Bos taurus FAP (Prolyl endopeptidase FAP)

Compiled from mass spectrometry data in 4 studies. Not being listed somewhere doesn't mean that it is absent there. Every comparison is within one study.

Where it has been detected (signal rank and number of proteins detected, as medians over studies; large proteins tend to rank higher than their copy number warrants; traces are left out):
blood serum | #150 of 400 (1 study)
soft palate epithelial cells (Bos taurus with Foot-and-mouth disease virus) | #390 of 2400 (1 study)
myoblasts | #1700 of 4800 (1 study)

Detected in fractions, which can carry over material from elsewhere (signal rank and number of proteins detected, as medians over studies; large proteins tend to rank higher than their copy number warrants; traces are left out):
fetal bovine serum, small extracellular vesicles | #88 of 800 (1 study)

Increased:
conventional differentiation medium vs undifferentiated myoblasts in myoblast medium, in primary bovine myoblast lines derived from skeletal muscle and expanded in culture: 3.2x (n=2)